== 5573466, Ribulose-phosphate 3-epimerase in Aedes aegypti [A0A1S4FQG0] ==

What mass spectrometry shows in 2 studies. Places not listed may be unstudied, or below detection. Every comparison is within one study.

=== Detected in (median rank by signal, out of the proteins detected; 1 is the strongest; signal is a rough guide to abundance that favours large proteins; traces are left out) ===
  Aag-2 cells	rank 260 of 1400 (1 study)
  Aag-2 cells (Aedes aegypti with Chikungunya virus)	rank 420 of 1300 (1 study)
  embryo (Aedes aegypti with Wolbachia pipientis)	rank 650 of 1000 (1 study)

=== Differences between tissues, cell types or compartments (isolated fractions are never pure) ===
  Aedes aegypti | early embryo vs testis | quantified only in embryo (n=3)